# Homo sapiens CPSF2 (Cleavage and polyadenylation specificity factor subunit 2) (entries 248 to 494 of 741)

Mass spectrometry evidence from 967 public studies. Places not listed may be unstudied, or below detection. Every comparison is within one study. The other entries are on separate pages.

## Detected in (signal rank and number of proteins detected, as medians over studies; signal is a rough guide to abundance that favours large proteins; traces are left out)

- KMS-34 cells — no. 1700 of 4700 (1 study)
- CHLA-266 cells — no. 1300 of 2700 (1 study)
- Calu-3 cells — no. 2200 of 7400 (2 studies, 1700 to 2600)
- SNU-C5 cells — no. 2200 of 8000 (1 study)
- osteoblasts — no. 2100 of 7100 (1 study)
- BJ-5ta cells — no. 2000 of 6400 (1 study)
- SW620 cells — no. 2000 of 6500 (5 studies, 1600 to 2600)
- SCC-25 cells — no. 1400 of 3300 (1 study)
- VL-17A cells — no. 2000 of 6100 (1 study)
- OMM2.3 cells — no. 1400 of 3300 (1 study)
- epithelial cells — no. 1300 of 2900 (1 study)
- HUVEC-CS cells — no. 1900 of 5900 (1 study)
- MOLT-16 cells — no. 1500 of 3400 (1 study)
- myotubes — no. 1800 of 4800 (1 study)
- metastatic pancreatic ductal adenocarcinoma tumor — no. 2100 of 7000 (1 study)
- OE33 cells — no. 1900 of 5500 (1 study)
- HT-29 cells — no. 2200 of 7500 (5 studies, 850 to 4200)
- gastric cancer cell lines — no. 2200 of 7500 (1 study)
- thymus — no. 1400 of 3100 (1 study)
- OV81.2 cells — no. 2200 of 7200 (1 study)
- pancreatic cancer cells — no. 2000 of 6300 (3 studies, 1200 to 2600)
- LM3 cells — no. 1900 of 5300 (1 study)
- A431 cells — no. 2300 of 7900 (3 studies, 990 to 2500)
- HepG2 cells — no. 2000 of 6200 (19 studies, middle half 1800 to 2600)
- induced neurons — no. 2100 of 6700 (4 studies, 1900 to 2700)
- NB4 cells — no. 1800 of 4900 (2 studies, 1500 to 2100)
- PEO1 cells — no. 2100 of 6300 (1 study)
- BE(2)-C cells — no. 1900 of 5400 (2 studies, 1500 to 2400)
- endothelial cells — no. 1700 of 4300 (1 study)
- Calu-3 cells (Homo sapiens with Severe acute respiratory syndrome coronavirus 2) — no. 2200 of 7400 (4 studies, 1700 to 2800)
- AsPC-1 cells — no. 1900 of 5300 (2 studies, 1200 to 2600)
- AMO-1 cells — no. 1700 of 3900 (2 studies, 1200 to 2100)
- JHOC-5 cells — no. 2200 of 6900 (2 studies, 1800 to 2600)
- prostate cancer cells — no. 2400 of 8400 (2 studies, 2100 to 2700)
- Caco-2 cells (Homo sapiens with Severe acute respiratory syndrome coronavirus 2) — no. 1900 of 5100 (4 studies, 1400 to 2200)
- NT2-D1 cells — no. 1800 of 4800 (1 study)
- KM12C cells — no. 2200 of 6800 (1 study)
- PEER cells — no. 1500 of 3400 (1 study)
- LUHMES cells — no. 1800 of 4700 (2 studies, 1800 to 1900)
- conventional CD4+ T cells — no. 1500 of 3000 (1 study)
- UM-UC-3 cells — no. 1700 of 4100 (2 studies, 1300 to 2100)
- RPMI-8226 cells — no. 2100 of 6200 (2 studies, 2000 to 2200)
- trophoblast stem cells — no. 1900 of 5200 (2 studies, 1200 to 2600)
- KM12 cells — no. 2000 of 5500 (2 studies, 1900 to 2100)
- foreskin fibroblasts — no. 1900 of 4900 (2 studies, 1700 to 2000)
- mesenchymal stem cells — no. 2200 of 6900 (2 studies, 2100 to 2400)
- HPAC cells — no. 2100 of 6100 (1 study)
- SKOV3-IP1 cells — no. 2200 of 6300 (1 study)
- MM.1S cells — no. 2100 of 5600 (8 studies, middle half 1700 to 2200)
- testis — no. 2100 of 5700 (1 study)
- CD4+ CAR-T cells — no. 2000 of 5100 (1 study)
- fibroblasts (Homo sapiens with Human betaherpesvirus 5) — no. 2300 of 6900 (1 study)
- luminal progenitor cells — no. 2100 of 5800 (1 study)
- T cells — no. 1700 of 3900 (6 studies, 1200 to 2500)
- iPSC-derived midbrain progenitor cells — no. 2300 of 6700 (1 study)
- HK-2 cells — no. 1900 of 4600 (2 studies)
- BxPC-3 cells — no. 1600 of 3400 (2 studies)
- peripheral blood mononuclear cells — no. 2200 of 6100 (4 studies, 1700 to 3800)
- aortic endothelial cells — no. 2600 of 8600 (1 study)
- KCNR cells — no. 2600 of 8700 (1 study)
- ventricular zone — no. 1400 of 2600 (1 study)
- brain endothelial cells — no. 2600 of 8500 (1 study)
- U2OS cells — no. 2000 of 5200 (18 studies, middle half 1600 to 2600)
- SK-N-SH cells — no. 1600 of 3300 (1 study)
- imBMEP-A cells — no. 1700 of 3500 (1 study)
- T47D cells — no. 2100 of 5600 (5 studies, 1200 to 2600)
- MFM223 and MDA-MB-231 cells — no. 2300 of 6900 (1 study)
- LNCaP cells — no. 2200 of 6000 (7 studies, 1700 to 2800)
- SK-N-SH cells (Homo sapiens with Japanese encephalitis virus) — no. 1600 of 3200 (1 study)
- 451Lu cells — no. 1800 of 4000 (1 study)
- glioma stem cells — no. 2600 of 8500 (2 studies, 2500 to 2700)
- Merkel cell carcinoma xenograft tumor (Homo sapiens with Mus musculus) — no. 2900 of 11000 (1 study)
- Expi293F cells — no. 1600 of 3400 (1 study)
- iPSC-derived podocytes — no. 1600 of 3400 (1 study)
- tumor pericytes — no. 2100 of 5600 (1 study)
- melanoma — no. 2400 of 7400 (2 studies, 2000 to 2900)
- 22Rv1 cells — no. 2100 of 5600 (6 studies, 1700 to 2800)
- NB1 cells — no. 2600 of 8300 (2 studies, 2200 to 3000)
- SEM cells — no. 2600 of 8100 (1 study)
- C1R cells — no. 1400 of 2200 (1 study)
- brain microvascular endothelial cells — no. 2000 of 4900 (5 studies, 1200 to 2100)
- A549 cells — no. 2300 of 6500 (23 studies, middle half 1800 to 2800)
- LN-229 cells — no. 1500 of 2900 (1 study)
- choroid plexus organoids — no. 2300 of 6300 (1 study)
- U251 cells — no. 2100 of 5400 (3 studies, 1300 to 2200)
- T-REx-293 cells — no. 2400 of 7100 (2 studies, 1900 to 3000)
- C-28/I2 cells — no. 1800 of 3800 (1 study)
- HepAD38 cells — no. 1900 of 4400 (1 study)
- NCI-H292 cells — no. 2200 of 6000 (1 study)
- NCI-H23 cells — no. 2100 of 5400 (2 studies, 1300 to 2900)
- skin tumor — no. 2300 of 6500 (1 study)
- intrahepatic cholangiocarcinoma cell lines — no. 1500 of 2700 (1 study)
- N/TERT keratinocytes — no. 2000 of 4700 (1 study)
- A375 cells — no. 2300 of 6000 (13 studies, middle half 2100 to 2500)
- SK-MEL-239 cells — no. 2000 of 4700 (1 study)
- MDA-MB-468 cells — no. 2200 of 5600 (5 studies, 1500 to 2400)
- T2 cells — no. 2000 of 4700 (1 study)
- A375R cells — no. 2200 of 5600 (1 study)
- Patu-T cells — no. 1500 of 2800 (1 study)
- colon cancer cells — no. 2300 of 6100 (1 study)
- SK-N-SH cells (Homo sapiens with West Nile virus) — no. 1700 of 3200 (1 study)
- intestine — no. 1500 of 2600 (1 study)
- bone marrow plasma cells — no. 2100 of 4900 (2 studies, 2000 to 2100)
- colon organoids — no. 2600 of 7500 (1 study)
- Hs 578T cells — no. 2200 of 5600 (2 studies, 1700 to 2700)
- MCF7 and T47D cells — no. 2600 of 7400 (1 study)
- OCI cells — no. 1600 of 2900 (1 study)
- kidney organoids — no. 1800 of 3800 (2 studies, 1600 to 2100)
- regulatory T cells — no. 1700 of 3100 (1 study)
- OVSAHO cells — no. 2100 of 5000 (1 study)
- DKFZ-BT66 cells — no. 2300 of 5700 (1 study)
- peripheral blood leukocytes — no. 1900 of 4100 (1 study)
- SK-OV-3 cells — no. 2100 of 4800 (3 studies, 1900 to 2100)
- OMM2.5 cells — no. 1700 of 3400 (1 study)
- iPSC-derived myoblasts — no. 2300 of 5700 (1 study)
- THP-1 macrophages — no. 2200 of 5200 (6 studies, 340 to 3000)
- iPSC-derived microglia — no. 2500 of 6700 (2 studies, 2200 to 2700)
- ChiPS4 cells — no. 1900 of 3900 (1 study)
- pancreatic duct-like organoids — no. 2200 of 5200 (2 studies, 1800 to 2500)
- lung adenocarcinoma cells — no. 2600 of 7100 (2 studies, 620 to 4500)
- SK-BR-3 cells — no. 2300 of 5600 (3 studies, 1600 to 3200)
- activated CD4+ T cells — no. 1800 of 3400 (1 study)
- MDA-MB-435 cells — no. 1400 of 2000 (1 study)
- SK-N-BE(2) cells — no. 2500 of 6600 (2 studies, 1700 to 3300)
- glioblastoma cells — no. 2500 of 6800 (4 studies, 1500 to 3900)
- MCF7-TR cells — no. 1700 of 3100 (1 study)
- breast — no. 2400 of 5900 (1 study)
- MelJuSo cells — no. 2200 of 5000 (2 studies, 2100 to 2300)
- cancer-associated fibroblasts — no. 2500 of 6700 (2 studies, 2300 to 2700)
- cardiac endothelial cells — no. 2800 of 8400 (1 study)
- SCC13 cells — no. 2100 of 4400 (1 study)
- urothelial tumor cells — no. 1900 of 3700 (1 study)
- HFFF-TERT fibroblasts — no. 2600 of 6900 (2 studies, 2500 to 2700)
- kidney endothelial cells — no. 2900 of 8500 (1 study)
- CuFi-5 cells — no. 1900 of 3700 (1 study)
- HFFF-TERT fibroblasts (Homo sapiens with Vaccinia virus) — no. 2600 of 6900 (2 studies, 2500 to 2700)
- cortical organoids — no. 2200 of 4900 (4 studies, 2100 to 3100)
- pelvis — no. 2300 of 5400 (1 study)
- neurons — no. 2400 of 5800 (1 study)
- lung endothelial cells — no. 2900 of 8500 (1 study)
- blastocyst — no. 2400 of 5800 (1 study)
- HPNE cells — no. 2200 of 4900 (1 study)
- keratinocytes — no. 2000 of 4200 (4 studies, 580 to 2500)
- HK-2 cells (Homo sapiens with Severe acute respiratory syndrome coronavirus 2) — no. 2100 of 4300 (1 study)
- double-positive cells — no. 2400 of 5800 (1 study)
- Huh1 cells — no. 2400 of 5900 (2 studies, 1500 to 3300)
- SK-N-BE(2)-C cells — no. 2200 of 4700 (1 study)
- CD3+ T cells — no. 1800 of 3100 (1 study)
- HFFF-TERT fibroblasts (Homo sapiens with human cytomegalovirus) — no. 2400 of 5800 (1 study)
- LN-18 cells — no. 1500 of 2300 (1 study)
- BT40 cells — no. 2200 of 4600 (1 study)
- monocyte-derived macrophages — no. 2400 of 5800 (5 studies, 1600 to 3700)
- iPSC-derived dopaminergic neurons — no. 3000 of 8800 (1 study)
- DKFZ-BT40 cells — no. 2400 of 5600 (1 study)
- enteroids — no. 2500 of 6300 (1 study)
- organotypic epidermis — no. 2600 of 6700 (1 study)
- pelvis bone marrow — no. 2400 of 5500 (1 study)
- fibroblasts — no. 2700 of 7000 (4 studies, 1800 to 3500)
- vertebra — no. 2400 of 5700 (1 study)
- monocytes (Homo sapiens with Zika virus) — no. 1700 of 2800 (1 study)
- PC-3 cells — no. 2600 of 6400 (9 studies, middle half 1800 to 3000)
- neuroblastoma cells — no. 2000 of 3800 (1 study)
- liver sinusoidal endothelial cells — no. 2700 of 6800 (1 study)
- induced regulatory T cells — no. 1900 of 3500 (1 study)
- lung tumor — no. 2400 of 5700 (4 studies, 2200 to 3300)
- H441 cells — no. 2800 of 7600 (3 studies, 1700 to 2800)
- EGI-1 cells — no. 2500 of 5800 (1 study)
- Panc-1 cells — no. 2600 of 6600 (5 studies, 2200 to 3300)
- Capan-2 cells — no. 2300 of 4900 (1 study)
- BT12 cells — no. 1600 of 2400 (1 study)
- cortical plate — no. 1700 of 2600 (1 study)
- granulosa cells — no. 2300 of 5200 (2 studies, 1700 to 2900)
- CaOV3 cells — no. 2300 of 5000 (1 study)
- HEL cells — no. 2400 of 5500 (1 study)
- VCaP cells — no. 2600 of 6300 (2 studies, 2200 to 2900)
- ARPE-19 cells — no. 2700 of 6600 (2 studies, 2000 to 3300)
- HBEC3-KT cells — no. 2200 of 4600 (1 study)
- HPAF-II cells — no. 2300 of 4900 (1 study)
- liver endothelial cells — no. 3000 of 8400 (1 study)
- ovarian tumor — no. 2800 of 7300 (3 studies, 2500 to 3500)
- pericytes — no. 2700 of 6500 (1 study)
- HT-1080 cells — no. 2400 of 5000 (5 studies, 1400 to 2500)
- Caco-2 cells — no. 2300 of 4900 (6 studies, 1500 to 3100)
- endothelial colony forming cells — no. 3000 of 8300 (1 study)
- KURAMOCHI cells — no. 2400 of 5100 (1 study)
- mesangial cells — no. 2800 of 6800 (1 study)
- BeWo b30 cells — no. 2100 of 4000 (1 study)
- LPS141 cells — no. 2700 of 6600 (1 study)
- astrocytes (Homo sapiens with Human immunodeficiency virus 1 with Severe acute respiratory syndrome coronavirus 2) — no. 2500 of 5600 (1 study)
- colorectal tumor — no. 3000 of 8000 (2 studies, 2600 to 3400)
- H1792 cells — no. 1800 of 2900 (1 study)
- cholangiocytes — no. 2900 of 7500 (1 study)
- 2102Ep cells — no. 1900 of 3200 (1 study)
- intestinal epithelial cell monolayers — no. 2500 of 5500 (1 study)
- intermediate monocytes — no. 2200 of 4100 (1 study)
- OKF6/TERT1 cells — no. 2200 of 4100 (1 study)
- blood outgrowth endothelial cells — no. 3100 of 8300 (1 study)
- GP2d cells — no. 2700 of 6200 (1 study)
- MRC-5 cells (Homo sapiens with Simian adenovirus Y25 with Severe acute respiratory syndrome coronavirus 2) — no. 2600 of 5900 (1 study)
- RPE1 cells — no. 2400 of 5100 (2 studies, 1800 to 3000)
- iPSC-derived astrocytes — no. 2800 of 6800 (4 studies, 1700 to 4300)
- HMy2.C1R cells — no. 3000 of 7700 (1 study)
- NBL-S cells — no. 2100 of 3900 (1 study)
- HFFF2 cells — no. 2800 of 6700 (1 study)
- skull — no. 2500 of 5100 (1 study)
- MUTZ-3 cells — no. 2200 of 4200 (1 study)
- blood neutrophils — no. 2200 of 4100 (3 studies, 2000 to 2800)
- iPSC-derived endothelial cells — no. 2800 of 6700 (1 study)
- neuroepithelial stem cells — no. 2000 of 3200 (1 study)
- NCI-H1975 cells — no. 3100 of 7900 (1 study)
- HUVEC — no. 2800 of 6500 (5 studies, 2000 to 3100)
- MRC-5 cells — no. 2700 of 5900 (1 study)
- AGS cells — no. 2600 of 5300 (3 studies, 2300 to 2900)
- tumor — no. 2800 of 6200 (1 study)
- skin — no. 2600 of 5200 (3 studies, 2400 to 3700)
- patient-derived glioblastoma cells — no. 2300 of 4100 (1 study)
- pleura — no. 2600 of 5500 (1 study)
- astrocytes (Homo sapiens with Severe acute respiratory syndrome coronavirus 2) — no. 2700 of 5600 (1 study)
- A431/CCKBR cells — no. 2100 of 3500 (1 study)
- IMR-90 cells — no. 3100 of 7500 (1 study)
- glioblastoma stem cells — no. 1900 of 2900 (2 studies, 1500 to 2400)
- CHME3 cells — no. 2200 of 3800 (1 study)
- pericytes (Homo sapiens with Severe acute respiratory syndrome coronavirus 2) — no. 2900 of 6500 (1 study)
- pericytes (Homo sapiens with Human immunodeficiency virus 1 with Severe acute respiratory syndrome coronavirus 2) — no. 2900 of 6500 (1 study)
- pancreatic islets — no. 2800 of 5800 (2 studies, 2500 to 3000)
- SK-N-SH cells (Homo sapiens with Severe acute respiratory syndrome coronavirus 2) — no. 2500 of 4600 (1 study)
- iPSC-derived cardioids — no. 2500 of 4600 (1 study)
- diffuse intrinsic pontine glioma cells — no. 2300 of 3800 (1 study)
- cerebral organoids — no. 2900 of 6100 (7 studies, 1600 to 3500)
- pancreatic tumor — no. 3300 of 8200 (2 studies, 3000 to 3700)
- kidney — no. 2700 of 5400 (2 studies, 2500 to 3000)
- A-498 cells — no. 3200 of 7400 (1 study)
- astrocytes — no. 2600 of 4800 (2 studies, 2400 to 2700)
- patient-derived tumoroids — no. 3000 of 6600 (1 study)
- kidney cortex — no. 2900 of 6200 (1 study)
- low-density neutrophils — no. 2100 of 3200 (1 study)
- A549-ACE2 cells (Homo sapiens with Severe acute respiratory syndrome-related coronavirus) — no. 2800 of 5700 (1 study)
- bronchial epithelial cells (Homo sapiens with Severe acute respiratory syndrome-related coronavirus) — no. 2800 of 5400 (1 study)
- DLD-1 cells — no. 2500 of 4600 (7 studies, 880 to 2700)
- differentiated neurons — no. 2100 of 3200 (1 study)
- valve interstitial cells — no. 3300 of 7600 (1 study)
- stem cell-derived islets — no. 2600 of 4700 (1 study)
- prostate cancer organoids — no. 3200 of 7100 (1 study)
- colorectal adenoma — no. 2700 of 5200 (2 studies, 2500 to 3000)
- hepatocytes — no. 2700 of 5200 (2 studies, 2400 to 3000)
- HFF-1 cells — no. 3200 of 7200 (2 studies, 2600 to 3800)
- NCI-H1650 cells — no. 2200 of 3300 (1 study)